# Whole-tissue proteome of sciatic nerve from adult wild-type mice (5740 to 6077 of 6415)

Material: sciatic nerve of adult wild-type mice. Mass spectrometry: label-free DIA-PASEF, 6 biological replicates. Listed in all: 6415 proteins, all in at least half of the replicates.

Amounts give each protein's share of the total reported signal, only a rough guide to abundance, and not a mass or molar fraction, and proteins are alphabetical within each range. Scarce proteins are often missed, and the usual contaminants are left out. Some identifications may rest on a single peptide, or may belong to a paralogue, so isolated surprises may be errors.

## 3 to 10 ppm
* L-aminoadipate-semialdehyde dehydrogenase-phosphopantetheinyl transferase (Aasdhppt)
* Phospholipid-transporting ATPase ABCA1 (Abca1)
* Lysosomal cobalamin transporter ABCD4 (Abcd4)
* 1-aminocyclopropane-1-carboxylate synthase-like protein 1 (Accs)
* Acyl-coenzyme A thioesterase 8 (Acot8)
* Lysosomal acid phosphatase (Acp2)
* Uncharacterized aarF domain-containing protein kinase 5 (Adck5)
* Centrosome-associated protein ALMS1 (Alms1)
* Polyunsaturated fatty acid lipoxygenase ALOX15 (Alox15)
* Archaemetzincin-2 (Amz2)
* Anaphase-promoting complex subunit 2 (Anapc2)
* Anaphase-promoting complex subunit 7 (Anapc7)
* tRNA endonuclease ANKZF1 (Ankzf1)
* Aldehyde oxidase 3 (Aox3)
* Amyloid-beta A4 precursor protein-binding family A member 2 (Apba2)
* Amyloid-beta A4 precursor protein-binding family A member 3 (Apba3)
* ADP-ribosylation factor-related protein 1 (Arfrp1)
* Rho GTPase-activating protein 29 (Arhgap29)
* Rho GTPase-activating protein 45 (Arhgap45)
* AT-rich interactive domain-containing protein 1B (Arid1b)
* Cyclic AMP-dependent transcription factor ATF-7 (Atf7)
* Sodium/potassium-transporting ATPase subunit alpha-4 (Atp1a4)
* ATP synthase mitochondrial F1 complex assembly factor 1 (Atpaf1)
* Bcl2-associated agonist of cell death (Bad)
* Bap18
* BBSome complex member BBS7 (Bbs7)
* BET1 homolog (Bet1)
* Baculoviral IAP repeat-containing protein 2 (Birc2)
* Biogenesis of lysosome-related organelles complex 1 subunit 3 (Bloc1s3)
* BCL2/adenovirus E1B 19 kDa protein-interacting protein 3-like (Bnip3l)
* Bromodomain-containing protein 4 (Brd4)
* Adipolin (C1qtnf12)
* CDK2-associated and cullin domain-containing protein 1 (Cacul1)
* CaM kinase-like vesicle-associated protein (Camkv)
* Capping protein, Arp2/3 and myosin-I linker protein 3 (Carmil3)
* Cdc42 effector protein 3 (Cdc42ep3)
* Cyclin-dependent kinase 6 (Cdk6)
* Threonylcarbamoyladenosine tRNA methylthiotransferase (Cdkal1)
* Phosphatidate cytidylyltransferase 1 (Cds1)
* Centrosomal protein of 104 kDa (Cep104)
* Ceramide kinase (Cerk)
* Centrin-3 (Cetn3)
* Cilia- and flagella-associated protein 65 (Cfap65)
* Small ribosomal subunit protein mS37 (Chchd1)
* H(+)/Cl(-) exchange transporter 7 (Clcn7)
* Calsyntenin-3 (Clstn3)
* Capping protein-inhibiting regulator of actin dynamics (Cracd)
* Crooked neck-like protein 1 (Crnkl1)
* Rootletin (Crocc)
* CTD nuclear envelope phosphatase 1 (Ctdnep1)
* RNA polymerase-associated protein CTR9 homolog (Ctr9)
* Pre-mRNA-splicing factor CWC22 homolog (Cwc22)
* Cytochrome b5 reductase 4 (Cyb5r4)
* Cytochrome P450 2S1 (Cyp2s1)
* Cytohesin-4 (Cyth4)
* D-2-hydroxyglutarate dehydrogenase, mitochondrial (D2hgdh)
* Diacylglycerol lipase-alpha (Dagla)
* DDB1- and CUL4-associated factor 6 (Dcaf6)
* DCN1-like protein 3 (Dcun1d3)
* ATP-dependent RNA helicase DDX3Y (Ddx3y)
* Probable ATP-dependent RNA helicase DDX41 (Ddx41)
* Probable ATP-dependent RNA helicase DDX47 (Ddx47)
* ATP-dependent RNA helicase DDX50 (Ddx50)
* Probable ATP-dependent RNA helicase DDX56 (Ddx56)
* DENN domain-containing protein 10 (Dennd10)
* DENN domain-containing protein 1B (Dennd1b)
* Protein DENND6A (Dennd6a)
* Diacylglycerol kinase alpha (Dgka)
* Short-chain dehydrogenase/reductase 3 (Dhrs3)
* Dimethyladenosine transferase (Dimt1)
* Rho GTPase-activating protein 7 (Dlc1)
* DmX-like protein 1 (Dmxl1)
* Dynein axonemal assembly factor 4 (Dnaaf4)
* DnaJ homolog subfamily C member 21 (Dnajc21)
* Dynein axonemal light chain 1 (Dnal1)
* 5-hydroxymethyl-dUMP N-hydrolase (Dnph1)
* Docking protein 5 (Dok5)
* Dual specificity phosphatase 28 (Dusp28)
* Double zinc ribbon and ankyrin repeat-containing protein 1 (Dzank1)
* Eosinophil cationic protein 2 (Ear2)
* EEF1A lysine methyltransferase 1 (Eef1akmt1)
* Ephrin-B2 (Efnb2)
* Embryonal Fyn-associated substrate (Efs)
* E3 SUMO-protein ligase EGR2 (Egr2)
* Eukaryotic translation initiation factor 1A, X-chromosomal (Eif1ax)
* Enamelin (Enam)
* Ephrin type-A receptor 3 (Epha3/Epha4/Epha5)
* Epidermal growth factor receptor kinase substrate 8-like protein 2 (Eps8l2)
* Endoplasmic reticulum lectin 1 (Erlec1)
* Exonuclease 3'-5' domain-containing protein 2 (Exd2)
* Exostosin-2 (Ext2)
* Protein FAM50A (Fam50a)
* F-box only protein 38 (Fbxo38)
* High affinity immunoglobulin epsilon receptor subunit gamma (Fcer1g)
* F-BAR and double SH3 domains protein 1 (Fchsd1)
* FYVE, RhoGEF and PH domain-containing protein 5 (Fgd5)
* Filamin A-interacting protein 1-like (Filip1l)
* Peptidyl-prolyl cis-trans isomerase FKBP14 (Fkbp14)
* Fibronectin type III domain-containing protein 3B (Fndc3b)
* GA-binding protein subunit beta-2 (Gabpb2)
* Glutamyl-tRNA(Gln) amidotransferase subunit B, mitochondrial (Gatb)
* Ganglioside-induced differentiation-associated protein 2 (Gdap2)
* Ribosome-releasing factor 2, mitochondrial (Gfm2)
* Glucose-fructose oxidoreductase domain-containing protein 2 (Gfod2)
* Gap junction alpha-1 protein (Gja1)
* Golgin subfamily A member 1 (Golga1)
* Glycerol-3-phosphate acyltransferase 4 (Gpat4)
* GPN-loop GTPase 1 (Gpn1)
* Protein C10 (Grcc10)
* Glutamate receptor 2 (Gria2)
* General transcription factor IIF subunit 2 (Gtf2f2)
* Very-long-chain (3R)-3-hydroxyacyl-CoA dehydratase 1 (Hacd1)
* Hyaluronan and proteoglycan link protein 1 (Hapln1)
* HAUS augmin-like complex subunit 5 (Haus5)
* Polyamine deacetylase HDAC10 (Hdac10)
* HEAT repeat-containing protein 5A (Heatr5a)
* HEAT repeat-containing protein 5B (Heatr5b)
* E3 ubiquitin-protein ligase HECW2 (Hecw2)
* Protein HGH1 homolog (Hgh1)
* Homeobox-containing protein 1 (Hmbox1)
* High mobility group protein HMG-I/HMG-Y (Hmga1)
* Intraflagellar transport protein 140 homolog (Ift140)
* Protein ILRUN (Ilrun)
* Integrator complex subunit 7 (Ints7)
* Inositol hexakisphosphate kinase 1 (Ip6k1)
* Importin-8 (Ipo8)
* IQ calmodulin-binding motif-containing protein 1 (Iqcb1)
* IQ motif and SEC7 domain-containing protein 2 (Iqsec2)
* Interleukin-1 receptor-associated kinase 1 (Irak1)
* Iron-responsive element-binding protein 2 (Ireb2)
* Interferon regulatory factor 2-binding protein 1 (Irf2bp1)
* Interferon regulatory factor 2-binding protein 2 (Irf2bp2)
* Iron-sulfur cluster assembly 1 homolog, mitochondrial (Isca1)
* Isochorismatase domain-containing protein 2B (Isoc2b)
* Integrin alpha-IIb (Itga2b)
* Jupiter microtubule associated homolog 1 (Jpt1)
* Jupiter microtubule associated homolog 2 (Jpt2)
* Transcription factor JunD (Jund)
* E3 ubiquitin-protein ligase KCMF1 (Kcmf1)
* BTB/POZ domain-containing protein KCTD16 (Kctd16)
* Kelch-like protein 31 (Klhl31)
* Dolichyl-diphosphooligosaccharide--protein glycosyltransferase subunit KCP2 (Krtcap2)
* Laminin subunit gamma-3 (Lamc3)
* La-related protein 4B (Larp4b)
* Ribosomal biogenesis protein LAS1L (Las1l)
* Low density lipoprotein receptor adapter protein 1 (Ldlrap1)
* Galectin-12 (Lgals12)
* Lysosomal cobalamin transport escort protein LMBD1 (Lmbrd1)
* Acyl-CoA:lysophosphatidylglycerol acyltransferase 1 (Lpgat1)
* Leukotriene C4 synthase (Ltc4s)
* Leucine rich adaptor protein 1 (Lurap1)
* Leucine zipper putative tumor suppressor 2 (Lzts2)
* Methionine--tRNA ligase, mitochondrial (Mars2)
* Mediator of RNA polymerase II transcription subunit 20 (Med20)
* N(6)-adenosine-methyltransferase catalytic subunit METTL3 (Mettl3)
* [F-actin]-monooxygenase MICAL2 (Mical2)
* MICAL-like protein 1 (Micall1)
* Probable E3 ubiquitin-protein ligase MID2 (Mid2)
* Mesoderm induction early response protein 1 (Mier1)
* CDK-activating kinase assembly factor MAT1 (Mnat1)
* Molybdenum cofactor biosynthesis protein 1 (Mocs1)
* DBH-like monooxygenase protein 1 (Moxd1)
* Large ribosomal subunit protein uL14m (Mrpl14)
* Large ribosomal subunit protein uL2m (Mrpl2)
* Large ribosomal subunit protein bL21m (Mrpl21)
* Large ribosomal subunit protein mL48 (Mrpl48)
* Small ribosomal subunit protein mS31 (Mrps31)
* Myocardin-related transcription factor A (Mrtfa)
* Membrane-spanning 4-domains subfamily A member 4D (Ms4a4d)
* DNA mismatch repair protein Msh2 (Msh2)
* Microtubule-associated tumor suppressor candidate 2 homolog (Mtus2)
* Nuclear cap-binding protein subunit 2 (Ncbp2)
* Protein NEDD1 (Nedd1)
* Negative elongation factor D (Nelfcd)
* Neogenin (Neo1)
* NF-kappa-B inhibitor beta (Nfkbib)
* U3 small nucleolar RNA-associated protein NOL7 (Nol7)
* 28S rRNA (cytosine-C(5))-methyltransferase (Nop2)
* Nephronectin (Npnt)
* Nuclear receptor-binding factor 2 (Nrbf2)
* Cancer-related nucleoside-triphosphatase homolog (Ntpcr)
* Nucleoporin NUP188 (Nup188)
* Nuclear valosin-containing protein-like (Nvl)
* NTF2-related export protein 2 (Nxt2)
* Outer dense fiber protein 2 (Odf2)
* 2-oxoglutarate and iron-dependent oxygenase domain-containing protein 3 (Ogfod3)
* Olfactomedin-like protein 2B (Olfml2b)
* P2X purinoceptor 3 (P2rx3)
* Prolyl 3-hydroxylase 3 (P3h3)
* Poly(A) polymerase alpha (Papola)
* Protein mono-ADP-ribosyltransferase PARP10 (Parp10)
* Protein mono-ADP-ribosyltransferase PARP14 (Parp14)
* Probable proline--tRNA ligase, mitochondrial (Pars2)
* Protein PAT1 homolog 1 (Patl1)
* Protein PAXX (Paxx)
* Protocadherin gamma-A4 (Pcdhga4)
* PiggyBac transposable element-derived protein 5 (Pgbd5)
* Polyhomeotic-like protein 3 (Phc3)
* Histone lysine demethylase PHF8 (Phf8)
* PH-interacting protein (Phip)
* Phytanoyl-CoA dioxygenase domain-containing protein 1 (Phyhd1)
* PIH1 domain-containing protein 1 (Pih1d1)
* 1-phosphatidylinositol 3-phosphate 5-kinase (Pikfyve)
* Phosphatidylinositol 4-phosphate 5-kinase type-1 alpha (Pip5k1a)
* Phosphatidylserine decarboxylase proenzyme, mitochondrial (Pisd)
* cAMP-dependent protein kinase inhibitor gamma (Pkig)
* Phospholipase A1 member A (Pla1a)
* Patatin-like phospholipase domain-containing protein 7 (Pnpla7)
* Pogo transposable element with ZNF domain (Pogz)
* DNA polymerase delta subunit 2 (Pold2)
* DNA-directed RNA polymerase II subunit RPB7 (Polr2g)
* DNA-directed RNA polymerases I, II, and III subunit RPABC5 (Polr2l)
* POU domain, class 2, transcription factor 1 (Pou2f1)
* RING-type E3 ubiquitin-protein ligase PPIL2 (Ppil2)
* Serine/threonine-protein phosphatase 1 regulatory subunit 10 (Ppp1r10)
* Nuclear inhibitor of protein phosphatase 1 (Ppp1r8)
* Peptidylprolyl isomerase domain and WD repeat-containing protein 1 (Ppwd1)
* Phosphatidylinositol 3,4,5-trisphosphate-dependent Rac exchanger 2 protein (Prex2)
* Vitamin K-dependent protein S (Pros1)
* Pre-mRNA-processing factor 39 (Prpf39)
* Serine protease 23 (Prss23)
* Proteasome assembly chaperone 4 (Psmg4)
* Receptor-type tyrosine-protein phosphatase-like N (Ptprn)
* Pyrin and HIN domain-containing protein 1 (Pyhin1)
* Ras-related protein Rab-27A (Rab27a)
* Ras-related protein Rab-30 (Rab30)
* Ras-related protein Rab-39A (Rab39a)
* Ral GTPase-activating protein subunit alpha-2 (Ralgapa2)
* Rap guanine nucleotide exchange factor 3 (Rapgef3)
* Ras-specific guanine nucleotide-releasing factor 2 (Rasgrf2)
* Ras association domain-containing protein 4 (Rassf4)
* RNA binding protein fox-1 homolog 2 (Rbfox2)
* RNA-binding protein 26 (Rbm26)
* Retinol dehydrogenase 13 (Rdh13)
* Required for excision 1-B domain-containing protein (Rex1bd)
* Replication factor C subunit 1 (Rfc1)
* Replication factor C subunit 3 (Rfc3)
* Regulator of G-protein signaling 7-binding protein (Rgs7bp)
* Chaperone Ric-8B (Ric8b)
* Serine/threonine-protein kinase RIO3 (Riok3)
* E3 ubiquitin-protein ligase RNF34 (Rnf34)
* E3 ubiquitin-protein ligase BRE1B (Rnf40)
* Ribonuclease P protein subunit p30 (Rpp30)
* Ras-related GTP-binding protein D (Rragd)
* AP-4 complex accessory subunit RUSC1 (Rusc1)
* Retinoic acid receptor RXR-alpha (Rxra)
* Serum amyloid A-1 protein (Saa1)
* Protein Smaug homolog 1 (Samd4a)
* Serine/threonine-protein kinase SBK2 (Sbk2)
* Splicing factor, arginine/serine-rich 19 (Scaf1)
* SR-related and CTD-associated factor 4 (Scaf4/Scaf8)
* Sodium channel regulatory subunit beta-4 (Scn4b)
* Signal peptide, CUB and EGF-like domain-containing protein 1 (Scube1)
* Protein sidekick-2 (Sdk2)
* Semaphorin-4A (Sema4a)
* Sentrin-specific protease 8 (Senp8)
* Selenide, water dikinase 2 (Sephs2)
* Sideroflexin-2 (Sfxn2)
* SH3 and multiple ankyrin repeat domains protein 3 (Shank3)
* Protein Shroom3 (Shroom3)
* Mitochondrial ornithine transporter 1 (Slc25a15)
* Mitochondrial thiamine pyrophosphate carrier (Slc25a19)
* Solute carrier family 25 member 32 (Slc25a32)
* Large neutral amino acids transporter small subunit 4 (Slc43a2)
* Solute carrier family 49 member 4 (Slc49a4)
* Anion exchange protein 3 (Slc4a3)
* Slit homolog 3 protein (Slit3)
* SAFB-like transcription modulator (Sltm)
* Small integral membrane protein 20 (Smim20)
* Sushi, nidogen and EGF-like domain-containing protein 1 (Sned1)
* Transcription factor Sp2 (Sp2)
* Spata5
* SRC kinase signaling inhibitor 1 (Srcin1)
* Y-linked testis-specific protein 1 (Ssty1)
* CMP-N-acetylneuraminate-beta-galactosamide-alpha-2,3-sialyltransferase 4 (St3gal4)
* AMSH-like protease (Stambpl1)
* StAR-related lipid transfer protein 4 (Stard4)
* Surfeit locus protein 6 (Surf6)
* Synaptic vesicle glycoprotein 2B (Sv2b)
* Synaptotagmin-6 (Syt6)
* Protachykinin-1 (Tac1)
* Transducin beta-like protein 3 (Tbl3)
* Thromboxane-A synthase (Tbxas1)
* Ribosome quality control complex subunit TCF25 (Tcf25)
* Dual specificity testis-specific protein kinase 1 (Tesk1)
* Transcription factor E3 (Tfe3)
* tRNA (32-2'-O)-methyltransferase regulator THADA (Thada)
* THO complex subunit 3 (Thoc3)
* Thrombospondin type-1 domain-containing protein 7A (Thsd7a)
* Mitochondrial import inner membrane translocase subunit Tim10 B (Timm10b)
* Mitochondrial import inner membrane translocase subunit Tim22 (Timm22)
* Tight junction-associated protein 1 (Tjap1)
* TLE family member 5 (Tle5)
* Toll-like receptor 3 (Tlr3)
* Transmembrane and coiled-coil domain-containing protein 4 (Tmco4)
* Endosomal/lysosomal proton channel TMEM175 (Tmem175)
* Transmembrane protein 176A (Tmem176a)
* Transmembrane protein 209 (Tmem209)
* Transmembrane protein 223 (Tmem223)
* Transmembrane protein 237 (Tmem237)
* Protein O-mannosyl-transferase TMEM260 (Tmem260)
* Osmosensitive cation channel TMEM63C (Tmem63c)
* Transmembrane protein 87B (Tmem87b)
* Trinucleotide repeat-containing gene 6B protein (Tnrc6b)
* Mitochondrial import receptor subunit TOM40B (Tomm40l)
* Torsin-1B (Tor1b)
* Thymocyte selection-associated high mobility group box protein TOX (Tox/Tox3/Tox4)
* Trophoblast glycoprotein-like (Tpbgl)
* tRNA-splicing endonuclease subunit Sen15 (Tsen15)
* Tetraspanin-31 (Tspan31)
* Tetraspanin-7 (Tspan7)
* Tetratricopeptide repeat protein 21B (Ttc21b)
* Dolichyl-diphosphooligosaccharide--protein glycosyltransferase subunit TUSC3 (Tusc3)
* Twisted gastrulation protein homolog 1 (Twsg1)
* Beta-taxilin (Txlnb)
* Thioredoxin-interacting protein (Txnip)
* Upstream-binding protein 1 (Ubp1)
* Putative mitochondrial transporter UCP3 (Ucp3)
* E3 ubiquitin-protein ligase UHRF2 (Uhrf2)
* RING finger protein unkempt homolog (Unk)
* Ubiquitin carboxyl-terminal hydrolase 11 (Usp11)
* Ubiquitin carboxyl-terminal hydrolase 40 (Usp40)
* Vasorin (Vasn)
* Vezatin (Vezt)
* Neurosecretory protein VGF (Vgf)
* Vitamin K epoxide reductase complex subunit 1 (Vkorc1)
* Vacuole membrane protein 1 (Vmp1)
* GATOR2 complex protein WDR24 (Wdr24)
* WD repeat-containing protein 35 (Wdr35)
* WD and tetratricopeptide repeats protein 1 (Wdtc1)
* WAS/WASL-interacting protein family member 3 (Wipf3)
* Protein YIPF3 (Yipf3)
* Protein YIPF4 (Yipf4)
* YLP motif-containing protein 1 (Ylpm1)
* Zinc finger CCCH domain-containing protein 18 (Zc3h18)
* Zinc finger C3HC-type protein 1 (Zc3hc1)
* AN1-type zinc finger protein 5 (Zfand5)
* Zinc finger protein 593 (Znf593)